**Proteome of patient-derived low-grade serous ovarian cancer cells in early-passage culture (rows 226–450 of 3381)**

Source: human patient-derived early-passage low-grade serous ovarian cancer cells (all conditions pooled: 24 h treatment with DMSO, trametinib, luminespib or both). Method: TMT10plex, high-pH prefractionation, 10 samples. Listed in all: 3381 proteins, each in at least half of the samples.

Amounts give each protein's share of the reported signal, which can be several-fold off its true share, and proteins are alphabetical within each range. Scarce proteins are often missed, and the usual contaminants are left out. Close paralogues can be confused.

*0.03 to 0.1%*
ACAD9 (Complex I assembly factor ACAD9, mitochondrial); ACADVL (Very long-chain specific acyl-CoA dehydrogenase, mitochondrial); ACO1 (Cytoplasmic aconitate hydratase); ACOT7 (Cytosolic acyl coenzyme A thioester hydrolase); ACSL3 (Fatty acid CoA ligase Acsl3); ACSL4 (Long-chain-fatty-acid--CoA ligase 4); ACTR3 (Actin-related protein 3); AGPS (Alkyldihydroxyacetonephosphate synthase, peroxisomal); AHSA1 (Activator of 90 kDa heat shock protein ATPase homolog 1); AKR1B1 (Aldo-keto reductase family 1 member B1); ALDOA (Fructose-bisphosphate aldolase A); ANXA3 (Annexin A3); AP1G1 (AP-1 complex subunit gamma-1); AP2B1 (AP-2 complex subunit beta); AP3D1 (AP-3 complex subunit delta-1); APEX1 (DNA repair nuclease/redox regulator APEX1); ARF4 (ADP-ribosylation factor 4).
ARFGEF1 (Brefeldin A-inhibited guanine nucleotide-exchange protein 1); ARHGAP29 (Rho GTPase-activating protein 29); ARHGDIA (Rho GDP-dissociation inhibitor 1); ARL1 (ADP-ribosylation factor-like protein 1); ARPC2 (Actin-related protein 2/3 complex subunit 2); ARPC3 (Actin-related protein 2/3 complex subunit 3); ASNS (Asparagine synthetase [glutamine-hydrolyzing]); ASPH (Aspartyl/asparaginyl beta-hydroxylase); ATP6V1B2 (V-type proton ATPase subunit B, brain isoform); BCCIP (BRCA2 and CDKN1A-interacting protein); CA2 (Carbonic anhydrase 2); CACYBP (Calcyclin-binding protein); CANX (Calnexin); CAPZA1 (F-actin-capping protein subunit alpha-1); CAPZA2 (F-actin-capping protein subunit alpha-2); CCT3 (T-complex protein 1 subunit gamma); CFL1 (Cofilin-1).
CHD4 (Chromodomain-helicase-DNA-binding protein 4); CHORDC1 (Cysteine and histidine-rich domain-containing protein 1); CKAP5 (Cytoskeleton-associated protein 5); COMT (Catechol O-methyltransferase); COPZ1 (Coatomer subunit zeta-1); CORO1C (Coronin-1C); COTL1 (Coactosin-like protein); CSDE1 (Cold shock domain-containing protein E1); CTSD (Cathepsin D); CTSZ (Cathepsin Z); CYB5R3 (NADH-cytochrome b5 reductase 3); DDX1 (ATP-dependent RNA helicase DDX1); DDX19A/DDX19B (ATP-dependent RNA helicase DDX19A); DDX39A (ATP-dependent RNA helicase DDX39A); DDX39B (Spliceosome RNA helicase DDX39B); DDX6 (Probable ATP-dependent RNA helicase DDX6); DHCR24 (Delta(24)-sterol reductase).
DIAPH1 (Protein diaphanous homolog 1); DNAJC13 (DnaJ homolog subfamily C member 13); DNMT1 (DNA (cytosine-5)-methyltransferase 1); DPP3 (Dipeptidyl peptidase 3); DSTN (Destrin); EIF2A (Eukaryotic translation initiation factor 2A); EIF2S1 (Eukaryotic translation initiation factor 2 subunit 1); EIF3C/EIF3CL (Eukaryotic translation initiation factor 3 subunit C); EIF3E (Eukaryotic translation initiation factor 3 subunit E); EIF3H (Eukaryotic translation initiation factor 3 subunit H); EIF3I (Eukaryotic translation initiation factor 3 subunit I); EIF3M (Eukaryotic translation initiation factor 3 subunit M); EIF4A3 (Eukaryotic initiation factor 4A-III); EIF4G2 (Eukaryotic translation initiation factor 4 gamma 2); EIF5B (Eukaryotic translation initiation factor 5B); ELP1 (Elongator complex protein 1); ERO1A (ERO1-like protein alpha).
ESD (S-formylglutathione hydrolase); ETF1 (Eukaryotic peptide chain release factor subunit 1); FAM120A (Constitutive coactivator of PPAR-gamma-like protein 1); FARSB (Phenylalanine--tRNA ligase beta subunit); FKBP4 (Peptidyl-prolyl cis-trans isomerase FKBP4); FSCN1 (Fascin); FTSJ3 (pre-rRNA 2'-O-ribose RNA methyltransferase FTSJ3); G6PD (Glucose-6-phosphate 1-dehydrogenase); GALNT2 (Polypeptide N-acetylgalactosaminyltransferase 2); GDI2 (Rab GDP dissociation inhibitor beta); GLG1 (Golgi apparatus protein 1); GLS (Glutaminase kidney isoform, mitochondrial); GNL3 (Guanine nucleotide-binding protein-like 3); GOT2 (Aspartate aminotransferase, mitochondrial); GSN (Gelsolin); HACD3 (Very-long-chain (3R)-3-hydroxyacyl-CoA dehydratase 3); HADHA (Trifunctional enzyme subunit alpha, mitochondrial).
HARS1 (Histidine--tRNA ligase, cytoplasmic); HK1 (Hexokinase-1); HM13 (Signal peptide peptidase); HMGB1 (High mobility group protein B1); HNRNPA3 (Heterogeneous nuclear ribonucleoprotein A3); HNRNPL (Heterogeneous nuclear ribonucleoprotein L); HNRNPM (Heterogeneous nuclear ribonucleoprotein M); HNRNPUL2 (Heterogeneous nuclear ribonucleoprotein U-like protein 2); HSD17B12 (Very-long-chain 3-oxoacyl-CoA reductase); HSD17B4 (Peroxisomal multifunctional enzyme type 2); HUWE1 (E3 ubiquitin-protein ligase HUWE1); IARS2 (Isoleucine--tRNA ligase, mitochondrial); IDE (Insulin-degrading enzyme); IGF2R (Cation-independent mannose-6-phosphate receptor); ILF2 (Interleukin enhancer-binding factor 2); ILVBL (2-hydroxyacyl-CoA lyase 2); IMMT (MICOS complex subunit MIC60).
IPO4 (Importin-4); IPO9 (Importin-9); JUP (Junction plakoglobin); KARS1 (Lysine--tRNA ligase); KIF5B (Kinesin-1 heavy chain); LBR (Delta(14)-sterol reductase LBR); LONP1 (Lon protease homolog, mitochondrial); MACF1 (Microtubule-actin cross-linking factor 1, isoforms 1/2/3/4/5); MARS1 (Methionine--tRNA ligase, cytoplasmic); MATR3 (Matrin-3); MCM4 (DNA replication licensing factor MCM4); MDH1 (Malate dehydrogenase, cytoplasmic); MYBBP1A (Myb-binding protein 1A); MYH14 (Myosin-14); MYO1B (Unconventional myosin-Ib); MYO1E (Unconventional myosin-Ie); MYO6 (Unconventional myosin-VI).
NAMPT (Nicotinamide phosphoribosyltransferase); NCAPD2 (Condensin complex subunit 1); NCAPG (Condensin complex subunit 3); NIT2 (Omega-amidase NIT2); NOMO1/NOMO3/NOMO2 (BOS complex subunit NOMO1); NOP56 (Nucleolar protein 56); NOP58 (Nucleolar protein 58); NQO1 (NAD(P)H dehydrogenase [quinone] 1); NSF (Vesicle-fusing ATPase); NT5C2 (Cytosolic purine 5'-nucleotidase); NUP133 (Nuclear pore complex protein Nup133); NUP155 (Nuclear pore complex protein Nup155); NUP205 (Nuclear pore complex protein Nup205); OAT (Ornithine aminotransferase, mitochondrial); OGDH (2-oxoglutarate dehydrogenase complex component E1); OLA1 (Obg-like ATPase 1); PAFAH1B1 (Platelet-activating factor acetylhydrolase IB subunit beta).
PAK2 (Serine/threonine-protein kinase PAK 2); PARP4 (Protein mono-ADP-ribosyltransferase PARP4); PDCD11 (Protein RRP5 homolog); PDCD6IP (Programmed cell death 6-interacting protein); PDIA6 (Protein disulfide-isomerase A6); PFKP (ATP-dependent 6-phosphofructokinase, platelet type); PGD (6-phosphogluconate dehydrogenase, decarboxylating); PHB2 (Prohibitin-2); PLOD1 (Procollagen-lysine,2-oxoglutarate 5-dioxygenase 1); PLS3 (Plastin-3); PNP (Purine nucleoside phosphorylase); POP1 (Ribonucleases P/MRP protein subunit POP1); PPIB (Peptidyl-prolyl cis-trans isomerase B); PRDX2 (Peroxiredoxin-2); PRMT5 (Protein arginine N-methyltransferase 5); PRPF19 (Pre-mRNA-processing factor 19); PSMA5 (Proteasome subunit alpha type-5).
PSMB2 (Proteasome subunit beta type-2); PTGES3 (Prostaglandin E synthase 3); PUF60 (Poly(U)-binding-splicing factor PUF60); PYGB (Glycogen phosphorylase, brain form); QARS1 (Glutamine--tRNA ligase); RAB14 (Ras-related protein Rab-14); RAB1A (Ras-related protein Rab-1A); RAB1B (Ras-related protein Rab-1B); RAB2A/RAB2B (Ras-related protein Rab-2A); RBM39 (RNA-binding protein 39); RDX (Radixin); RNH1 (Ribonuclease inhibitor); RNPEP (Aminopeptidase B); RPA1 (Replication protein A 70 kDa DNA-binding subunit); RPL10 (Large ribosomal subunit protein uL16); RPL11 (Large ribosomal subunit protein uL5); RPL13A (Large ribosomal subunit protein uL13).
RPL18A (Large ribosomal subunit protein eL20); RPL4 (Large ribosomal subunit protein uL4); RPL6 (Large ribosomal subunit protein eL6); RPL7 (Large ribosomal subunit protein uL30); RPL9 (Large ribosomal subunit protein uL6); RPS15A (Small ribosomal subunit protein uS8); RRP12 (RRP12-like protein); RTN4 (Reticulon-4); SDHA (Succinate dehydrogenase [ubiquinone] flavoprotein subunit, mitochondrial); SEC24C (Protein transport protein Sec24C); SEPTIN2 (Septin-2); SERPINB6 (Serpin B6); SLC25A6 (ADP/ATP translocase 3); SLC2A1 (Solute carrier family 2, facilitated glucose transporter member 1); SMARCA5 (SWI/SNF-related matrix-associated actin-dependent regulator of chromatin subfamily A member 5); SMC1A (Structural maintenance of chromosomes protein 1A); SMC3 (Structural maintenance of chromosomes protein 3).
SMC4 (Structural maintenance of chromosomes protein 4); SOAT1 (Sterol O-acyltransferase 1); SORD (Sorbitol dehydrogenase); SQOR (Sulfide:quinone oxidoreductase, mitochondrial); SRP68 (Signal recognition particle subunit SRP68); SRSF1 (Serine/arginine-rich splicing factor 1); SSRP1 (FACT complex subunit SSRP1); STAT3 (Signal transducer and activator of transcription 3); STRAP (Serine-threonine kinase receptor-associated protein); SVIL (Supervillin); TLN1 (Talin-1); TM9SF2 (Transmembrane 9 superfamily member 2); TM9SF3 (Transmembrane 9 superfamily member 3); TMED10 (Transmembrane emp24 domain-containing protein 10); TNPO1 (Transportin-1); TOP2A (DNA topoisomerase 2-alpha); TPP2 (Tripeptidyl-peptidase 2).
TPT1 (Translationally-controlled tumor protein); TRA2B (Transformer-2 protein homolog beta); TRIM25 (E3 ubiquitin/ISG15 ligase TRIM25); TUBA4A (Tubulin alpha-4A chain); TUBB3 (Tubulin beta-3 chain); U2AF1/U2AF1L4 (Splicing factor U2AF 35 kDa subunit); UBA5 (Ubiquitin-like modifier-activating enzyme 5); UBA6 (Ubiquitin-like modifier-activating enzyme 6); UGGT1 (UDP-glucose:glycoprotein glucosyltransferase 1); UMPS (Uridine 5'-monophosphate synthase); UNC13D (Protein unc-13 homolog D); UPF1 (Regulator of nonsense transcripts 1); USP14 (Ubiquitin carboxyl-terminal hydrolase 14); USP5 (Ubiquitin carboxyl-terminal hydrolase 5); USP7 (Ubiquitin carboxyl-terminal hydrolase 7); VPS26A (Vacuolar protein sorting-associated protein 26A); VPS35 (Vacuolar protein sorting-associated protein 35).
WDR12 (Ribosome biogenesis protein WDR12); XPNPEP1 (Xaa-Pro aminopeptidase 1); XPO7 (Exportin-7); YWHAE (14-3-3 protein epsilon).